## Tubulin beta-8 chain (TUBB8) in Zea mays [Q41785]

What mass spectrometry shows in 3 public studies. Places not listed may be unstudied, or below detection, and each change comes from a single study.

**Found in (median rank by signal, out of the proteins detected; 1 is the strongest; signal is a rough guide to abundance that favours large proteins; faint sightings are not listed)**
- root (Zea mays with Herbaspirillum seropedicae)	rank 150 of 1000 (1 study)
- embryo	rank 310 of 1700 (1 study)
- leaf	rank 520 of 1200 (1 study)
- callus	rank 780 of 1400 (1 study)

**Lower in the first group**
- callus induced in culture from immature zygotic embryos of maize Tuxpeño VS-535 vs immature zygotic embryos of maize Tuxpeño VS-535 | callus induced from immature embryo (one month) vs immature embryo | 2.5x (n=3)
- callus induced in culture from mature zygotic embryos of maize Tuxpeño VS-535 vs mature zygotic embryos of maize Tuxpeño VS-535 | callus induced from mature embryo (one month) vs mature embryo | 3.8x (n=3)